GLYMA_15G102600 30S ribosomal protein S8, chloroplastic in Glycine max

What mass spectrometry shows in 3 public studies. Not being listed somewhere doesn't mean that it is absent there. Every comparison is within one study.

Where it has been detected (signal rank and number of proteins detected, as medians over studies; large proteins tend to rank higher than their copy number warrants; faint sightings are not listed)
* miso (microbial community with Glycine max): #160 of 1200 (1 study)
* tofu: #210 of 1300 (1 study)
* leaf: #880 of 1800 (2 studies, 500 to 1300)

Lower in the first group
* low phosphate vs high phosphate — first trifoliate leaves of soybean (Williams 82) seedlings grown hydroponically — 1.6× (n=3)